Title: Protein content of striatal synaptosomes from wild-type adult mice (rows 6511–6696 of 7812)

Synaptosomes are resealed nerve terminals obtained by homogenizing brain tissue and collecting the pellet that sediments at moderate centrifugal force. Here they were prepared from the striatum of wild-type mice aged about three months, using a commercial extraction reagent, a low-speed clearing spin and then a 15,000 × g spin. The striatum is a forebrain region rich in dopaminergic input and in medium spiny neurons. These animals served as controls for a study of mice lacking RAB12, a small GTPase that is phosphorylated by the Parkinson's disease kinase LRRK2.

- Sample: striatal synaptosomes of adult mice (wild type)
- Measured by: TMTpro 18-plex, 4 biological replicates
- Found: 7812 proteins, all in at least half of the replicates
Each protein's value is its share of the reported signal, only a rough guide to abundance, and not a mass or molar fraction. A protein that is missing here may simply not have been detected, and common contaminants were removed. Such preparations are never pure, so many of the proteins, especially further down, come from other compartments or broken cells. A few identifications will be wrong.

symbol,name,amount (ppm)
Fam217b,"Family with sequence similarity 217, member B",3.2
Dnajc18,DnaJ homolog subfamily C member 18,3.2
Slc29a2,Equilibrative nucleoside transporter 2,3.2
Mettl17,"Ribosome assembly protein METTL17, mitochondrial",3.2
Glyr1,Cytokine-like nuclear factor N-PAC,3.2
Necab3,N-terminal EF-hand calcium-binding protein 3,3.2
Pxk,PX domain-containing protein kinase-like protein,3.2
Cnpy4,Protein canopy homolog 4,3.2
Ccdc148,Coiled-coil domain-containing protein 148,3.2
Abcd4,Lysosomal cobalamin transporter ABCD4,3.2
Plekhg3,Pleckstrin homology domain-containing family G member 3,3.2
Cox18,"Cytochrome c oxidase assembly protein COX18, mitochondrial",3.2
Grik4,"Glutamate receptor ionotropic, kainate 4",3.2
Obscn,Obscurin,3.2
Farp2,"FERM, ARHGEF and pleckstrin domain-containing protein 2",3.2
Shf,SH2 domain-containing adapter protein F,3.2
Zfp704,Zinc finger protein 704,3.2
Gpr149,Probable G-protein coupled receptor 149,3.2
Smg7,Nonsense-mediated mRNA decay factor SMG7,3.2
Tut7,Terminal uridylyltransferase 7,3.2
Gjb1,Gap junction beta-1 protein,3.2
Dus3l,tRNA-dihydrouridine(47) synthase [NAD(P)(+)]-like,3.2
Lemd2,LEM domain-containing protein 2,3.2
Tlcd1,TLC domain-containing protein 1,3.2
Znf385a,Zinc finger protein 385A,3.2
Trpc4ap,Short transient receptor potential channel 4-associated protein,3.2
Ift122,Intraflagellar transport protein 122 homolog,3.2
Zfand6,AN1-type zinc finger protein 6,3.2
Cavin2,Caveolae-associated protein 2,3.2
Ptdss2,Phosphatidylserine synthase 2,3.2
Tmem165,Putative divalent cation/proton antiporter TMEM165,3.2
Rnps1,RNA-binding protein with serine-rich domain 1,3.2
TCAIM,"T-cell activation inhibitor, mitochondrial",3.2
Dstyk,Dual serine/threonine and tyrosine protein kinase,3.2
Mettl9,Protein-L-histidine N-pros-methyltransferase,3.2
Tyw5,tRNA wybutosine-synthesizing protein 5,3.2
Cox16,"Cytochrome c oxidase assembly protein COX16 homolog, mitochondrial",3.2
Tgfa,Protransforming growth factor alpha,3.2
Eral1,"GTPase Era, mitochondrial",3.2
Polg2,DNA polymerase subunit gamma-2,3.2
Smu1,WD40 repeat-containing protein SMU1,3.2
Mrps24,Small ribosomal subunit protein uS3m,3.2
Tulp4,Tubby-related protein 4,3.2
Dipk1b,Divergent protein kinase domain 1B,3.2
Trhde,Thyrotropin-releasing hormone-degrading ectoenzyme,3.2
Heatr3,HEAT repeat-containing protein 3,3.2
Exoc3l4,Exocyst complex component 3-like protein 4,3.2
Pofut1,GDP-fucose protein O-fucosyltransferase 1,3.1
Bbs4,BBSome complex member BBS4,3.1
Nid2,Nidogen-2,3.1
Fat1,FAT atypical cadherin 1,3.1
Dgat1,Diacylglycerol O-acyltransferase 1,3.1
Unc79,Protein unc-79 homolog,3.1
Hgsnat,Heparan-alpha-glucosaminide N-acetyltransferase,3.1
Rassf8,Ras association domain-containing protein 8,3.1
Pkd2,Polycystin-2,3.1
Alg13,UDP-N-acetylglucosamine transferase subunit ALG13,3.1
Slc35d1,Nucleotide sugar transporter SLC35D1,3.1
Arhgap20,Rho GTPase-activating protein 20,3.1
Pcnt,Pericentrin,3.1
Cyp2d11,Cytochrome P450 2D11,3.1
Rnf114,E3 ubiquitin-protein ligase RNF114,3.1
Casc3,Protein CASC3,3.1
Radil,Ras-associating and dilute domain-containing protein,3.1
Hrh1,Histamine H1 receptor,3.1
Ganc,Neutral alpha-glucosidase C,3.1
Ppp1r3g,Protein phosphatase 1 regulatory subunit 3G,3.1
Ndst1,Bifunctional heparan sulfate N-deacetylase/N-sulfotransferase 1,3.1
C4b,Complement C4-B,3.1
Plcd3,"1-phosphatidylinositol 4,5-bisphosphate phosphodiesterase delta-3",3.1
Cluap1,Clusterin-associated protein 1,3.1
Mepce,7SK snRNA methylphosphate capping enzyme,3.1
Bbs2,BBSome complex member BBS2,3.1
Dpy19l4,Probable C-mannosyltransferase DPY19L4,3.1
Elp5,Elongator complex protein 5,3.1
Mfap1a,Microfibrillar-associated protein 1A,3.1
Amz2,Archaemetzincin-2,3.1
Ctnnbl1,Beta-catenin-like protein 1,3.1
Srxn1,Sulfiredoxin-1,3.1
Gas2l1,GAS2-like protein 1,3.1
Scn7a,Sodium channel protein type 7 subunit alpha,3.1
Gtf2b,Transcription initiation factor IIB,3.1
Mob1a,MOB kinase activator 1A,3.1
Frmd3,FERM domain-containing protein 3,3.1
Irf2bp1,Interferon regulatory factor 2-binding protein 1,3.1
Arhgef28,Rho guanine nucleotide exchange factor 28,3.1
Ca7,Carbonic anhydrase 7,3.1
Zfp532,Zinc finger protein 532,3.1
Plekhm3,Pleckstrin homology domain-containing family M member 3,3.1
Phyhd1,Phytanoyl-CoA dioxygenase domain-containing protein 1,3.1
Mapda,N6-Methyl-AMP deaminase,3.1
Ctss,Cathepsin S,3.1
Prkdc,DNA-dependent protein kinase catalytic subunit,3.1
Igbp1b,Immunoglobulin-binding protein 1b,3.1
Dnah10,"Dynein, axonemal, heavy chain 10",3.1
Mblac1,Metallo-beta-lactamase domain-containing protein 1,3.1
Mef2d,Myocyte-specific enhancer factor 2D,3.1
Crybb1,Beta-crystallin B1,3.1
Ighm,Immunoglobulin heavy constant mu,3
Kti12,Protein KTI12 homolog,3
Sesn3,Sestrin-3,3
Tctn3,Tectonic-3,3
Spin1,Spindlin-1,3
Tor1a,Torsin-1A,3
Rdh12,Retinol dehydrogenase 12,3
Igf2bp3,Y-box binding protein,3
Fa2h,Fatty acid 2-hydroxylase,3
Rnf121,E3 ubiquitin ligase Rnf121,3
Sqstm1,Sequestosome-1,3
Nup210,Nuclear pore membrane glycoprotein 210,3
Nrip3,Nuclear receptor-interacting protein 3,3
Chst1,Carbohydrate sulfotransferase 1,3
Sun1,SUN domain-containing protein 1,3
Manba,Beta-mannosidase,3
Nfia,Nuclear factor 1 A-type,3
Mroh1,Maestro heat-like repeat-containing protein family member 1,3
Dsp,,3
Adam9,Disintegrin and metalloproteinase domain-containing protein 9,3
Ctso,Cathepsin O,3
Gamt,Guanidinoacetate N-methyltransferase,3
Myo1f,Unconventional myosin-If,3
Ankrd24,Ankyrin repeat domain-containing protein 24,3
Derpc,Decreased expression in renal and prostate cancer protein,3
Hs6st2,Heparan-sulfate 6-O-sulfotransferase 2,3
Gdap2,Ganglioside-induced differentiation-associated protein 2,3
Tango6,Transport and Golgi organization protein 6 homolog,3
Nkiras2,NF-kappa-B inhibitor-interacting Ras-like protein 2,3
Keap1,Kelch-like ECH-associated protein 1,3
Kcnh2,Voltage-gated inwardly rectifying potassium channel KCNH2,3
Hs6st3,Heparan-sulfate 6-O-sulfotransferase 3,3
Sox10,Transcription factor SOX-10,3
Wbp11,WW domain-binding protein 11,3
Ssh3,Protein phosphatase Slingshot homolog 3,3
Dlc1,Rho GTPase-activating protein 7,3
Ssh2,Protein phosphatase Slingshot homolog 2,3
Bbs1,BBSome complex member BBS1,3
Trrap,Transformation/transcription domain-associated protein,3
Vma22,Vacuolar ATPase assembly protein VMA22,3
Sumo1,Small ubiquitin-related modifier 1,3
Suco,SUN domain-containing ossification factor,3
8030462N17Rik,RIKEN cDNA 8030462N17 gene,3
Slc2a5,"Solute carrier family 2, facilitated glucose transporter member 5",3
Ppt2,Lysosomal thioesterase PPT2,3
Lss,Lanosterol synthase,3
Rusc1,AP-4 complex accessory subunit RUSC1,3
Polrmt,"DNA-directed RNA polymerase, mitochondrial",3
Chuk,Inhibitor of nuclear factor kappa-B kinase subunit alpha,3
Acy3,N-acyl-aromatic-L-amino acid amidohydrolase (carboxylate-forming),3
STARD13,STARD13,3
Iffo1,Non-homologous end joining factor IFFO1,3
Sppl2b,Signal peptide peptidase-like 2B,3
Endou,Uridylate-specific endoribonuclease,2.9
Insc,Protein inscuteable homolog,2.9
Btbd10,BTB/POZ domain-containing protein 10,2.9
Sox1,Transcription factor SOX-1,2.9
Dennd6b,Protein DENND6B,2.9
Slc7a1,High affinity cationic amino acid transporter 1,2.9
Paqr9,Membrane progesterone receptor epsilon,2.9
Mrpl17,Large ribosomal subunit protein bL17m,2.9
Hdgfl2,Hepatoma-derived growth factor-related protein 2,2.9
Slc45a4,Solute carrier family 45 member 4,2.9
Rpe,Ribulose-phosphate 3-epimerase,2.9
Klhl5,Kelch-like 5,2.9
Spred1,,2.9
Sf3a2,Splicing factor 3A subunit 2,2.9
Gorab,RAB6-interacting golgin,2.9
Yod1,Ubiquitin thioesterase OTU1,2.9
Ift88,Intraflagellar transport protein 88 homolog,2.9
Insyn2a,Inhibitory synaptic factor 2A,2.9
Neu4,Sialidase-4,2.9
Ift140,Intraflagellar transport protein 140 homolog,2.9
Elac2,Zinc phosphodiesterase ELAC protein 2,2.9
Pnn,Pinin,2.9
Txndc15,Thioredoxin domain-containing protein 15,2.9
Nup88,Nuclear pore complex protein Nup88,2.9
Cdk5r1,Cyclin-dependent kinase 5 activator 1,2.9
Prickle1,Prickle-like protein 1,2.9
Parvb,Beta-parvin,2.9
Oma1,"Metalloendopeptidase OMA1, mitochondrial",2.9
Frmd4b,FERM domain-containing protein 4B,2.9
Rsrc2,Arginine/serine-rich coiled-coil protein 2,2.9
Srrm1,Serine/arginine repetitive matrix protein 1,2.9
Rft1,Man(5)GlcNAc(2)-PP-dolichol translocation protein RFT1,2.9
Il33,Interleukin-33,2.9
Sox2,Transcription factor SOX-2,2.9
B2m,Beta-2-microglobulin,2.9